== O-fucosyltransferase 30 (OFUT30), Arabidopsis thaliana [Q1JPM5] ==

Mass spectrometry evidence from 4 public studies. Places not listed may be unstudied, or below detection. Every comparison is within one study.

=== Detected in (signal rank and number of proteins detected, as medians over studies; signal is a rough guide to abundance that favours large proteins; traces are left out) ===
• root — rank 3700 of 7800 (2 studies, 2900 to 4400)
• whole plant — rank 6000 of 10000 (1 study)

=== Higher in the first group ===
• seeds of Arabidopsis thaliana accession Cvi-0 vs seeds of Arabidopsis thaliana accession Col-0 | Cvi-0 vs Col-0, imbibed seeds, monosomal fraction | 1.9× (n=3)

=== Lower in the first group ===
• seeds of Arabidopsis thaliana accession Cvi-0 | imbibed (48 h) vs after-ripened seeds, monosomal fraction | 2.4× (n=3)